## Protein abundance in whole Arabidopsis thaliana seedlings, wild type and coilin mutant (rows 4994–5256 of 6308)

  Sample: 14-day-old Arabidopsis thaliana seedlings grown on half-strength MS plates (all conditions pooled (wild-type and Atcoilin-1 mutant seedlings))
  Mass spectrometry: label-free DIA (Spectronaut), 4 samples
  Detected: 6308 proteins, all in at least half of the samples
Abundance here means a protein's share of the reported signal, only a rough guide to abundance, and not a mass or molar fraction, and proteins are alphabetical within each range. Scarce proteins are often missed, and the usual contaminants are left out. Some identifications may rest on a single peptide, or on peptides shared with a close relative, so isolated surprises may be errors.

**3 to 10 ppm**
  AATP1, ADP,ATP carrier protein 1, chloroplastic
  ABCG35, ABC transporter G family member 35
  ABCI11, ABC transporter I family member 11, chloroplastic
  ALB4, ALBINO3-like protein 1, chloroplastic
  ANNAT7, Annexin D7
  AOC1, Allene oxide cyclase 1, chloroplastic
  AP3M, AP-3 complex subunit mu
  AP5M, AP-5 complex subunit mu
  At1g01930, Uncharacterized protein At1g01930
  At1g04430, Probable methyltransferase PMT8
  At1g06060, LisH and RanBPM domains containing protein
  At1g10490, RNA cytidine acetyltransferase 1
  At1g12830, F13K23.8 protein
  At1g14710, (thale cress) hypothetical protein
  At1g15810, Small ribosomal subunit protein uS15c
  At1g17330, HD/PDEase domain-containing protein
  At1g20370, F14O10.3 protein
  At1g20540, Transducin/WD40 repeat-like superfamily protein
  At1g21900, Transmembrane emp24 domain-containing protein p24delta5
  At1g22630, Uncharacterized protein
  At1g26300, BSD domain-containing protein
  At1g27150, T7N9.21
  At1g31760, DM2 domain-containing protein
  At1g32780, Alcohol dehydrogenase-like 3
  At1g33490, E3 ubiquitin-protein ligase
  At1g35780, N-lysine methyltransferase
  At1g43860, At1g43860
  At1g47380, Probable protein phosphatase 2C 12
  At1g47840, Hexokinase-like 1 protein
  At1g48090, Calcium-dependent lipid-binding family protein
  At1g48110, Uncharacterized protein At1g48110
  At1g48210, Protein kinase superfamily protein
  At1g53440, Probable LRR receptor-like serine/threonine-protein kinase At1g53440
  At1g64330, At1g64330
  At1g64850, At1g64850/F13O11_15
  At1g65230, Transmembrane protein, putative (DUF2358)
  At1g66940, non-specific serine/threonine protein kinase
  At1g69030, BSD domain-containing protein
  At1g69680, (thale cress) hypothetical protein
  AT1G70200.1
  AT1G80770.1
  AT2G04280.1, At2g04280
  At2g04650, Uncharacterized protein
  At2g16710, Iron-sulfur assembly protein IscA-like 1, mitochondrial
  At2g18330, AAA-type ATPase family protein
  At2g19680, Copia-like retroelement pol polyprotein
  At2g20060, Large ribosomal subunit protein uL4m
  At2g25730, Zinc finger FYVE domain protein
  At2g27140, At2g27140
  At2g30660, Probable 3-hydroxyisobutyryl-CoA hydrolase 3
  At2g30720, Uncharacterized protein At2g30720
  At2g36290, Alpha/beta-Hydrolases superfamily protein
  At2g36360, AT2G36360 protein
  At2g38610, KH domain-containing protein At2g38610
  AT2G40316.1
  At2g46900, AT2G46900 protein
  At3g02420, AT3g02420/F16B3_5
  At3g10130, Heme-binding-like protein At3g10130, chloroplastic
  AT3G12915.1
  At3g13990, GBF-interacting protein 1 N-terminal domain-containing protein
  At3g16220, Uncharacterized protein At3g16220
  At3g17340, ARM repeat superfamily protein
  At3g21215, RRM domain-containing protein
  AT3G23760.1, Transferring glycosyl group transferase
  At3g24190, AT3g24190/MUJ8_17
  At3g26410, Uncharacterized protein At3g26410
  At3g26760, Alcohol dehydrogenase-like protein
  At3g26770, Alcohol dehydrogenase-like protein
  At3g27180, At3g27180
  At3g44190, FAD/NAD(P)-binding oxidoreductase family protein
  AT3G49990.1
  At3g50560, AT3g50560/T20E23_160
  At3g51330, Eukaryotic aspartyl protease family protein
  At3g54970, D-aminoacid aminotransferase-like PLP-dependent enzymes superfamily protein
  At3g59480, Probable fructokinase-4
  At3g60510, 3-hydroxyisobutyryl-CoA hydrolase-like protein 1, mitochondrial
  At3g62560, small monomeric GTPase
  At4g00231, MEE50
  At4g09620, Uncharacterized protein At4g09620
  At4g10050, Protein phosphatase methylesterase 1
  At4g11270, Uncharacterized protein At4g11270
  At4g12390, (thale cress) hypothetical protein
  At4g12510, (thale cress) hypothetical protein
  At4g12640, Uncharacterized protein At4g12640
  At4g13400, Uncharacterized protein AT4g13400
  At4g19150, Ankyrin repeat family protein
  At4g21770, RNA pseudouridine synthase 6, chloroplastic
  At4g26620, Sucrase-like protein
  At4g28740, LOW PSII ACCUMULATION-like protein
  At4g28990, (thale cress) hypothetical protein
  At4g32130, ER membrane protein complex subunit 7 homolog
  At4g33540, Metallo-beta-lactamase family protein
  AT4G35490.1
  At4g37190, Protein misato homolog 1
  At4g38690, (thale cress) hypothetical protein
  At4g39420, Spatacsin carboxy-terminus protein
  AT5G05520.1
  At5g09890, non-specific serine/threonine protein kinase
  At5g10070, 18S rRNA aminocarboxypropyltransferase
  At5g14120, (thale cress) hypothetical protein
  At5g14680, Adenine nucleotide alpha hydrolases-like superfamily protein
  AT5G16260.1
  At5g27330, (thale cress) hypothetical protein
  At5g30490, (thale cress) hypothetical protein
  AT5G42760.1
  AT5G47590.1
  At5g49210, AT5g49210/K21P3_8
  At5g52420, DUF7733 domain-containing protein
  At5g55860, WEB family protein At5g55860
  At5g58190, YTH domain-containing family protein
  At5g59210, Myosin heavy chain-like protein
  At5g61450, P-loop containing nucleoside triphosphate hydrolases superfamily protein
  At5g64090, Hyccin
  At5g65960, Uncharacterized protein
  ATG18A, Autophagy-related protein 18a
  ATG3, Autophagy-related protein 3
  ATJ15, Chaperone protein dnaJ 15
  ATL6, E3 ubiquitin-protein ligase ATL6
  AUG7, AUGMIN subunit 7
  AXR4, Protein AUXIN RESPONSE 4
  BAHD1, BAHD acyltransferase At5g47980
  BASS4, Probable sodium/metabolite cotransporter BASS4, chloroplastic
  BHLH128, Transcription factor bHLH128
  BRIX1-2, Ribosome biogenesis protein BRX1 homolog 2
  BSK7, Serine/threonine-protein kinase BSK7
  CBC1, Serine/threonine-protein kinase 54
  CBSCBSPB3, CBS domain-containing protein CBSCBSPB3
  CHLG, Chlorophyll synthase, chloroplastic
  CLPX3, CLP protease regulatory subunit CLPX3, mitochondrial
  COBL7, COBRA-like protein 7
  COG8, Conserved oligomeric Golgi complex subunit 8
  COQ3, Ubiquinone biosynthesis O-methyltransferase, mitochondrial
  CPL1, RNA polymerase II C-terminal domain phosphatase-like 1
  CRWN2, Protein CROWDED NUCLEI 2
  CSY1, Citrate synthase 1, peroxisomal
  CYCT1-5, Cyclin-T1-5
  CYP59, Peptidyl-prolyl cis-trans isomerase CYP59
  CYP84A1, Cytochrome P450 84A1
  DCP5-L, Decapping 5-like protein
  DEGP9, Protease Do-like 9
  DEK2, DEK domain-containing chromatin-associated protein 2
  DHFS, Dihydrofolate synthetase
  DOT2, SART-1 family protein DOT2
  DRT111, DNA-damage-repair/toleration protein 111
  EARLI1/At4g12490/At4g12500, Lipid transfer protein EARLI 1
  ELP2, Elongator complex protein 2
  EMF1, Protein EMBRYONIC FLOWER 1
  ENT1, Equilibrative nucleotide transporter 1
  ESP3, Pre-mRNA-splicing factor ATP-dependent RNA helicase DEAH1
  EXO70B1, Exocyst complex component EXO70B1
  FHY3, Protein FAR-RED ELONGATED HYPOCOTYL 3
  FIP2, Protein FIP2
  FTB, Protein farnesyltransferase subunit beta
  FTSH12, ATP-dependent zinc metalloprotease FTSH 12, chloroplastic
  GH3.10, Indole-3-acetic acid-amido synthetase GH3.10
  GH3.6, Indole-3-acetic acid-amido synthetase GH3.6
  GMD1, GDP-mannose 4,6 dehydratase 1
  GMII, Alpha-mannosidase 2
  gpmA2, 2,3-bisphosphoglycerate-dependent phosphoglycerate mutase 2
  HIPP25, Heavy metal-associated isoprenylated plant protein 25
  HMGB1, High mobility group B protein 1
  HOS15, WD40 repeat-containing protein HOS15
  ICP55, Intermediate cleaving peptidase 55, mitochondrial
  IDN2, Protein INVOLVED IN DE NOVO 2
  IQD29, Protein IQ-DOMAIN 29
  IRT1, Fe(2+) transport protein 1
  IRX10L, Probable beta-1,4-xylosyltransferase IRX10L
  KEG, E3 ubiquitin-protein ligase KEG
  KIN7C, Kinesin-like protein KIN-7C, mitochondrial
  KU80, ATP-dependent DNA helicase 2 subunit KU80
  LSM1B, Sm-like protein LSM1B
  LTPG22, Non-specific lipid transfer protein GPI-anchored 22
  MAD1, Mitotic spindle checkpoint protein MAD1
  MBS2, Protein METHYLENE BLUE SENSITIVITY 2
  MCTP6, Multiple C2 domain and transmembrane region protein 6
  MOR1, Protein MOR1
  MTA, N(6)-adenosine-methyltransferase MT-A70-like
  ndhA, NAD(P)H-quinone oxidoreductase subunit 1, chloroplastic
  NEDD1, Protein NEDD1
  NERD, Zinc finger CCCH domain-containing protein 19
  NOA1, NO-associated protein 1, chloroplastic/mitochondrial
  NOP2A, 25S rRNA (cytosine-C(5))-methyltransferase NOP2A
  NOP2C, rRNA (cytosine-C(5))-methyltransferase NOP2C
  NRPB5A, DNA-directed RNA polymerases II and IV subunit 5A
  NRPB9A, DNA-directed RNA polymerases II, IV and V subunit 9A
  NSRA, Nuclear speckle RNA-binding protein A
  NUDT2, Nudix hydrolase 2
  NUP214, Nuclear pore complex protein NUP214
  NUP93B, Nuclear pore complex protein NUP93B
  OPR2, 12-oxophytodienoate reductase 2
  P4H5, Prolyl 4-hydroxylase 5
  PCR2, Protein PLANT CADMIUM RESISTANCE 2
  PDIL2-2, Protein disulfide-isomerase like 2-2
  PDIL5-4, Protein disulfide-isomerase 5-4
  PER35, Peroxidase 35
  PER67, Peroxidase 67
  PEX11C, Peroxisomal membrane protein 11C
  PGL1, Probable 6-phosphogluconolactonase 1
  PIN3, Auxin efflux carrier component 3
  PIR, Protein PIR
  PMD1, Peroxisomal and mitochondrial division factor 1
  POB1, BTB/POZ domain-containing protein POB1
  POLD1, DNA polymerase delta catalytic subunit
  PPR4, Pentatricopeptide repeat-containing protein At5g04810, chloroplastic
  PRMT3, Probable protein arginine N-methyltransferase 3
  PRP40A, Pre-mRNA-processing protein 40A
  PSD, Exportin-T
  RABA5B, Ras-related protein RABA5b
  RABF1, Ras-related protein RABF1
  RAF24, RAF-like serine/threonine-protein kinase 24
  RALFL5, Protein RALF-like 5
  RBCX1, Chaperonin-like RBCX protein 1, chloroplastic
  RBX1A, RING-box protein 1a
  RFC2, Replication factor C subunit 2
  RH39, DEAD-box ATP-dependent RNA helicase 39
  RH47, DEAD-box ATP-dependent RNA helicase 47, mitochondrial
  RH51, DEAD-box ATP-dependent RNA helicase 51
  RPH1, Protein RESISTANCE TO PHYTOPHTHORA 1, chloroplastic
  RPL21M, Large ribosomal subunit protein bL21m
  RPP2C, Large ribosomal subunit protein P2x
  RPS16-2, Small ribosomal subunit protein bS16m/bS16c
  RRC1, Protein RRC1
  RRP41L, Exosome complex component RRP41-like
  RRP45B, Exosome complex component RRP45B
  RRP5, rRNA biogenesis protein RRP5
  RSA1, Protein SHORT ROOT IN SALT MEDIUM 1
  SAC4, Phosphoinositide phosphatase SAC4
  SAE1A, SUMO-activating enzyme subunit 1A
  SCO2, Protein disulfide-isomerase SCO2
  SCYL2A, SCY1-like protein 2 A
  SCYL2B, SCY1-like protein 2 B
  SDC, Serine decarboxylase
  SDP6, Glycerol-3-phosphate dehydrogenase SDP6, mitochondrial
  SEC5B, Exocyst complex component SEC5B
  SKIP16, F-box protein SKIP16
  SLP1, Shewanella-like protein phosphatase 1
  SMG7, Nonsense-mediated mRNA decay factor SMG7
  SNAP33, SNAP25 homologous protein SNAP33
  SR45, Serine/arginine-rich splicing factor SR45
  SRM1, Transcription factor SRM1
  SUN1, SUN domain-containing protein 1
  SUVH9, Histone-lysine N-methyltransferase family member SUVH9
  SWI3D, SWI/SNF complex subunit SWI3D
  SYP21, Syntaxin-21
  SYP22, Syntaxin-22
  TFIIB1, Transcription initiation factor IIB-1
  TMN3, Transmembrane 9 superfamily member 3
  TON1B, Protein TONNEAU 1b
  TPS1, Alpha,alpha-trehalose-phosphate synthase [UDP-forming] 1
  U2AF35A, Splicing factor U2af small subunit A
  UGT71C3, UDP-glycosyltransferase 71C3
  UGT71D1, UDP-glycosyltransferase 71D1
  UGT74E2, UDP-glycosyltransferase 74E2
  UGT76C1, UDP-glycosyltransferase 76C1
  UGT76E9, UDP-glycosyltransferase 76E9
  UGT79B9, UDP-glycosyltransferase 79B9
  ULP2B, Probable ubiquitin-like-specific protease 2B
  VOZ2, Transcription factor VOZ2
  VRN1, B3 domain-containing transcription factor VRN1
  XI-1, Myosin-5
  XPO1B, Protein EXPORTIN 1B
  ZFWD2, Zinc finger CCCH domain-containing protein 63
  ZW10, Centromere/kinetochore protein zw10 homolog